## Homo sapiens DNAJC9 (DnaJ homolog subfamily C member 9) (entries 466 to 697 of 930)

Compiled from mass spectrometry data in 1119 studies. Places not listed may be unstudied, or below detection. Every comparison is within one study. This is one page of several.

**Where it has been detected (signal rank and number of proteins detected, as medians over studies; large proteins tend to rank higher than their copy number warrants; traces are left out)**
jejunal mucosa: no. 2100 of 6400 (1 study)
CHLA-266 cells: no. 1400 of 2700 (1 study)
Huh7 cells (Homo sapiens with Zika virus): no. 1100 of 1800 (1 study)
vertebra bone marrow: no. 2000 of 5400 (1 study)
SU.86.86 cells: no. 2400 of 7900 (1 study)
HK-2 cells: no. 1800 of 4600 (2 studies, 1000 to 2700)
Huh7 cells (Homo sapiens with Poliovirus): no. 1100 of 1800 (1 study)
T47D cells: no. 1900 of 4800 (7 studies, 1000 to 3300)
HCC1937 cells: no. 1700 of 4100 (1 study)
metastatic pancreatic ductal adenocarcinoma tumor: no. 2300 of 7000 (1 study)
LNCaP cells: no. 2100 of 6100 (6 studies, 1700 to 3300)
coronary artery endothelial cells: no. 1900 of 4700 (3 studies, 1600 to 2100)
LPS141 cells: no. 2200 of 6600 (1 study)
blood platelets: no. 1800 of 4100 (1 study)
SEM cells: no. 2500 of 8100 (1 study)
KGN cells: no. 1700 of 4100 (3 studies, 1100 to 2200)
HFE cells: no. 1100 of 1700 (1 study)
SUIT-2.028 cells: no. 1100 of 1700 (1 study)
pericytes: no. 2200 of 6500 (1 study)
mesangial cells: no. 2300 of 6800 (1 study)
MD55A3 cells: no. 2400 of 7700 (1 study)
oral squamous cell carcinoma: no. 1900 of 4600 (1 study)
endometrium: no. 1700 of 4000 (1 study)
H226 cells: no. 1600 of 3100 (1 study)
breast cell lines: no. 1300 of 2300 (1 study)
DKFZ-BT40 cells: no. 2100 of 5600 (1 study)
LN-18 cells: no. 1300 of 2300 (1 study)
choroid plexus organoids: no. 2200 of 6300 (1 study)
WM239A cells: no. 2400 of 7200 (1 study)
breast tumor: no. 1900 of 4500 (4 studies, 1800 to 2100)
SCC13 cells: no. 1800 of 4400 (1 study)
DKFZ-BT66 cells: no. 2100 of 5700 (1 study)
cholangiocytes: no. 2400 of 7500 (1 study)
testis: no. 2100 of 5700 (1 study)
SU-DIPGXIII cells: no. 1400 of 2600 (1 study)
tumor interstitial fluid: no. 1300 of 2200 (1 study)
bone marrow stromal stem cells: no. 1700 of 3700 (1 study)
NCI-H929 cells: no. 2600 of 8500 (1 study)
patient-derived glioblastoma cells: no. 1800 of 4100 (1 study)
iPSC-derived dopaminergic neurons: no. 2600 of 8800 (1 study)
induced neurons: no. 2300 of 6700 (4 studies, 800 to 3300)
colorectal adenoma: no. 2000 of 5200 (2 studies, 1800 to 2300)
iPSC-derived retinal pigment epithelium: no. 2500 of 7600 (1 study)
umbilical cord blood: no. 1300 of 2200 (1 study)
brainstem organoids: no. 1500 of 3000 (1 study)
WM-266-4 cells: no. 1400 of 2500 (1 study)
MKL-1 cells (Homo sapiens with Merkel cell polyomavirus): no. 1800 of 3900 (1 study)
renal proximal tubular epithelial cells (Homo sapiens with BK polyomavirus): no. 2500 of 7500 (1 study)
colorectal tumor: no. 2200 of 6100 (3 studies, 1900 to 2400)
cortical organoids: no. 1800 of 4100 (4 studies, 760 to 2900)
cardiac organoids: no. 1800 of 3900 (1 study)
esophageal epithelium: no. 1400 of 2500 (1 study)
iPSC-derived microglia: no. 2400 of 6700 (2 studies, 1500 to 3200)
iPSC-derived macrophages: no. 2500 of 7200 (2 studies, 2200 to 2800)
iPSC-derived astrocytes: no. 2400 of 6900 (3 studies, 2200 to 3200)
iPSC-derived cardiomyocyte differentiation culture: no. 1900 of 4400 (1 study)
pancreatic cancer cells: no. 2300 of 6300 (3 studies, 1900 to 2800)
HMy2.C1R cells: no. 2600 of 7700 (1 study)
PeTa cells: no. 1800 of 3700 (1 study)
D283 Med cells: no. 2900 of 9600 (1 study)
AGS cells: no. 2200 of 5300 (3 studies, 1900 to 2300)
HBEC3-KT cells: no. 2000 of 4600 (1 study)
RCC4 cells: no. 2400 of 6300 (1 study)
ovarian carcinoma: no. 2000 of 4400 (1 study)
kidney tubular epithelial cells: no. 2900 of 9200 (1 study)
bone marrow plasma cells: no. 2000 of 4400 (2 studies, 1800 to 2100)
renal proximal tubular epithelial cells: no. 2600 of 7500 (1 study)
NCI-H2030 cells: no. 2300 of 5600 (2 studies, 2000 to 2500)
pancreatic neuroendocrine neoplasm: no. 2500 of 7000 (1 study)
THP-1 macrophages: no. 2200 of 5500 (6 studies, 1100 to 3200)
Ewing sarcoma cells: no. 2600 of 7300 (1 study)
liver endothelial cells: no. 2800 of 8400 (1 study)
microglia: no. 2600 of 7200 (1 study)
NUGC-4 cells: no. 1500 of 2300 (1 study)
epidermis: no. 1600 of 2600 (1 study)
transplanted colon organoids: no. 2100 of 4700 (1 study)
MCF7-TR cells: no. 1700 of 3100 (1 study)
colon organoids: no. 1800 of 3300 (3 studies, 890 to 2200)
pluripotent stem cell-derived neurons: no. 2000 of 4100 (1 study)
iPSC-derived cardioids: no. 2100 of 4600 (1 study)
HFF-1 cells: no. 2300 of 5400 (3 studies, 1800 to 2500)
cardiac endothelial cells: no. 2900 of 8400 (1 study)
dermal fibroblasts: no. 2200 of 5000 (7 studies, 1200 to 3700)
A-498 cells: no. 2300 of 5300 (2 studies, 1500 to 3100)
lung tumor: no. 2400 of 5700 (4 studies, 1400 to 3300)
breast: no. 2600 of 6600 (2 studies, 1900 to 3200)
urothelial tumor cells: no. 1900 of 3700 (1 study)
iPSC-derived neurons: no. 2600 of 6800 (6 studies, 790 to 3500)
pancreatic stroma: no. 2300 of 5300 (1 study)
epidermis of skin equivalent: no. 1900 of 3700 (1 study)
451Lu cells: no. 2000 of 4000 (1 study)
exocrine pancreas parenchyma: no. 2500 of 5900 (1 study)
SW1710 cells: no. 1600 of 2500 (1 study)
pleura: no. 2400 of 5500 (1 study)
OV231 cells: no. 2800 of 7200 (1 study)
iPSC-derived cardiac cells: no. 2700 of 6800 (1 study)
proximal tubular epithelial cells: no. 2600 of 6400 (1 study)
iPSC-derived endothelial cells: no. 2700 of 6700 (1 study)
skin: no. 2300 of 4700 (5 studies, 510 to 3500)
monocyte-derived macrophages: no. 2600 of 6300 (2 studies, 2300 to 2900)
dental pulp stem cells: no. 2200 of 4400 (1 study)
tumor: no. 2600 of 6200 (1 study)
KURAMOCHI cells: no. 2400 of 5100 (1 study)
BT-20 cells: no. 2600 of 6000 (2 studies, 2400 to 2800)
olfactory neuroepithelial cells: no. 1800 of 2900 (1 study)
thyroid gland: no. 2100 of 4000 (1 study)
DAOY cells: no. 2600 of 5900 (2 studies, 2500 to 2700)
HFF-1 cells (Homo sapiens with Human betaherpesvirus 5): no. 2400 of 5100 (1 study)
urothelial tumoroids: no. 2100 of 3800 (1 study)
pancreatic tumor: no. 3100 of 8200 (2 studies, 3000 to 3200)
THP-1 macrophages (Homo sapiens with Vaccinia virus): no. 2900 of 7200 (1 study)
pluripotent stem cells: no. 2600 of 5600 (1 study)
fibroblasts (Homo sapiens with Human betaherpesvirus 5): no. 2900 of 6900 (1 study)
liver metastasis: no. 2900 of 7000 (1 study)
jejunal enterocytes: no. 2700 of 6200 (1 study)
colon goblet cells: no. 2800 of 6800 (1 study)
ovarian tumor: no. 3000 of 7300 (3 studies, 1700 to 3400)
stem cell-derived cardiomyocyte aggregates: no. 2200 of 4000 (1 study)
bone marrow mesenchymal progenitor cells: no. 2100 of 3500 (1 study)
SCC-25 cells: no. 2000 of 3300 (1 study)
92-1 cells: no. 1900 of 2900 (1 study)
glioblastoma stem cells: no. 2100 of 3400 (1 study)
astrocytes: no. 2200 of 4000 (2 studies, 700 to 3800)
midbrain organoids: no. 2400 of 4400 (2 studies, 1600 to 3100)
WaGa cells (Homo sapiens with Merkel cell polyomavirus): no. 2300 of 4200 (1 study)
bile duct: no. 2500 of 4600 (1 study)
mesenchymal stem cells: no. 3000 of 6900 (2 studies, 2500 to 3500)
HFFF2 cells (Homo sapiens with Human betaherpesvirus 5): no. 3000 of 6800 (1 study)
blood outgrowth endothelial cells: no. 3300 of 8300 (1 study)
prostate cancer organoids: no. 3100 of 7100 (1 study)
urothelial cells (Homo sapiens with BK polyomavirus): no. 3200 of 7500 (1 study)
2102Ep cells: no. 2100 of 3200 (1 study)
colon: no. 2500 of 4400 (5 studies, 1900 to 2600)
HaCaT cells (Homo sapiens with Human alphaherpesvirus 1): no. 2800 of 5800 (1 study)
skin fibroblasts: no. 2500 of 4400 (7 studies, 1200 to 3800)
craniopharyngioma: no. 2700 of 5300 (1 study)
gingival fibroblasts (Homo sapiens with Human alphaherpesvirus 1): no. 2700 of 5200 (1 study)
urothelial cells: no. 3200 of 7500 (1 study)
prostate tumor orthograft (Homo sapiens with Mus musculus): no. 2100 of 3000 (1 study)
SK-N-SH cells (Homo sapiens with West Nile virus): no. 2200 of 3200 (1 study)
rectal cancer: no. 2400 of 4000 (1 study)
skull bone marrow: no. 2500 of 4300 (1 study)
liver: no. 2900 of 5700 (4 studies, 2300 to 3700)
cartilage chondrocytes: no. 2100 of 3100 (1 study)
HEK293T cells (Homo sapiens with Severe acute respiratory syndrome coronavirus 2): no. 2800 of 5200 (1 study)
skin organoid epidermis: no. 3200 of 7100 (1 study)
mature monocyte-derived dendritic cells (Homo sapiens with human herpesvirus 2): no. 2400 of 3800 (1 study)
lung microvascular endothelial cells: no. 2600 of 4600 (1 study)
Tig120 fibroblasts: no. 2300 of 3500 (1 study)
differentiated neural progenitor cells: no. 3000 of 5900 (1 study)
intestinal epithelial cell monolayers: no. 2900 of 5500 (1 study)
NLF cells: no. 2300 of 3600 (1 study)
SK-N-SH cells (Homo sapiens with Japanese encephalitis virus): no. 2200 of 3200 (1 study)
SK-N-SH cells: no. 2300 of 3300 (1 study)
NBL-S cells: no. 2500 of 3900 (1 study)
ileum: no. 2400 of 3500 (1 study)
iPSC-derived midbrain dopaminergic neurons: no. 3300 of 6800 (2 studies, 2200 to 4400)
kidney tubulointerstitium: no. 3300 of 6800 (1 study)
platelets: no. 2500 of 3800 (2 studies, 2200 to 2700)
astrocytes (Homo sapiens with Human immunodeficiency virus 1 with Severe acute respiratory syndrome coronavirus 2): no. 3100 of 5600 (1 study)
thoracic aorta: no. 3400 of 6800 (1 study)
LGG275 astrocytoma cells: no. 3000 of 5300 (1 study)
CuFi-5 cells: no. 2500 of 3700 (1 study)
mature monocyte-derived dendritic cells (Homo sapiens with human herpesvirus 1): no. 2600 of 3800 (1 study)
SK-MEL-239 cells: no. 2900 of 4700 (1 study)
exocrine pancreas: no. 3300 of 5800 (2 studies, 2700 to 3900)
GSC456 glioblastoma stem cells: no. 3700 of 7000 (1 study)
granulosa cells: no. 3300 of 5700 (1 study)
astrocytes (Homo sapiens with Severe acute respiratory syndrome coronavirus 2): no. 3300 of 5600 (1 study)
pancreatic islets: no. 3800 of 6900 (1 study)
N/TERT-1 keratinocytes: no. 3800 of 6900 (1 study)
skeletal muscle: no. 3300 of 4900 (2 studies, 3000 to 3500)
myocardium: no. 3700 of 6000 (1 study)
HFFF2 cells: no. 4100 of 6700 (1 study)
organotypic epidermis: no. 4200 of 6700 (1 study)
patient-derived tumoroids: no. 4200 of 6600 (1 study)
hepatic stellate cells: no. 4100 of 6400 (1 study)
HCCLM3 cells: no. 4000 of 5800 (1 study)
valve interstitial cells: no. 4700 of 7600 (1 study)
placenta barrier model: no. 4800 of 7000 (1 study)
prefrontal cortex: no. 5400 of 8500 (1 study)

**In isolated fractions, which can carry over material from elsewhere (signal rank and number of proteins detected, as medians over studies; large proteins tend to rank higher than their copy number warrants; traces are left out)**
BEAS-2B cells, nucleus: no. 250 of 3600 (1 study)
HL-60 cells, nucleus: no. 190 of 1900 (1 study)
MCF7 cells, membrane and organelle fraction: no. 200 of 1800 (1 study)
SU-DHL-5 cells, chromatin: no. 340 of 3400 (1 study)
U2OS cells, nucleus: no. 350 of 3100 (1 study)
H1299 cells, nuclear inclusions: no. 410 of 3300 (1 study)
HEK293T cells, lysosomes: no. 400 of 2700 (1 study)
HEK293 cells, mitochondria: no. 650 of 6900 (3 studies, 420 to 1400)
brain microvascular endothelial cells, culture medium: no. 370 of 1700 (1 study)
IMR-90 cells, soluble fraction: no. 770 of 7100 (1 study)
MDA-MB-231 cells, cytosol: no. 630 of 4200 (1 study)
pancreatic cancer cells, culture medium: no. 360 of 1300 (1 study)
PANC-1 cells, culture medium: no. 540 of 2800 (1 study)
HCT116 cells, nucleus: no. 720 of 4700 (1 study)
HEK293T cells, microsomes: no. 850 of 6400 (1 study)
KU812 cells, RNA-binding proteome: no. 400 of 1400 (1 study)
MDA-MB-231 cells, mitochondria: no. 490 of 2100 (1 study)
MDA-MB-231 cells, nucleus: no. 730 of 4600 (1 study)
glioblastoma cells, mitochondria-associated membranes: no. 940 of 7500 (1 study)
colorectal cancer cell lines, culture medium: no. 710 of 4100 (1 study)
C-33 A cells, cytoplasm: no. 530 of 2300 (1 study)
KG-1a cells, SMA-resistant membranes: no. 570 of 2700 (1 study)
RPE1 cells, DNA-protein cross-links: no. 520 of 2200 (1 study)
U2OS cells, mitochondria: no. 530 of 2100 (1 study)
RPE1 cells, chromatin: no. 820 of 4600 (1 study)
HEK293F cells, nucleus: no. 890 of 5100 (1 study)
BLaER1 cells, chromatin: no. 860 of 4800 (1 study)
HAP1 cells, mitochondria: no. 680 of 2700 (1 study)
neuroblastoma xenograft, plasma membrane: no. 760 of 3300 (1 study)
glioblastoma cells, culture medium: no. 660 of 2400 (1 study)
HEK293F cells, cytoplasm: no. 1100 of 5700 (1 study)
pancreatic cancer cell lines, culture medium: no. 900 of 4100 (1 study)
MDA-MB-231 cells, culture medium: no. 730 of 2700 (3 studies, 590 to 780)
HCT116 cells, cytoplasm: no. 740 of 2700 (1 study)
LS1034 cells, culture medium: no. 1100 of 5700 (1 study)
naive pluripotent stem cells, chromatin: no. 1100 of 5600 (1 study)
MIA PaCa-2 cells, culture medium: no. 730 of 2600 (1 study)
BEAS-2B cells, cytoplasm: no. 900 of 3800 (1 study)
iPSC-derived astrocytes, culture medium: no. 820 of 3100 (1 study)
HEK293F cells, cytosol: no. 830 of 2900 (1 study)
lung cancer cell lines, culture medium: no. 1000 of 4100 (1 study)
PC-3 cells, extracellular vesicles: no. 960 of 3600 (1 study)
PC-3 cells, membranes: no. 1100 of 4600 (1 study)
HEK293 cells, Sarkosyl-soluble fraction: no. 970 of 3300 (1 study)
fibroblasts, cytosol (Homo sapiens with Murine respirovirus): no. 1300 of 5900 (1 study)
hippocampus, RIPA buffer extract: no. 1100 of 4200 (1 study)
SW480 cells, culture medium: no. 1200 of 5100 (1 study)
cancer-associated fibroblasts, culture medium: no. 1100 of 4100 (1 study)
SH-SY5Y cells, plasma membrane: no. 1200 of 4600 (1 study)
K562 cells, NP-40-soluble fraction: no. 1300 of 5400 (1 study)
fibroblasts, cytosol: no. 1400 of 6100 (1 study)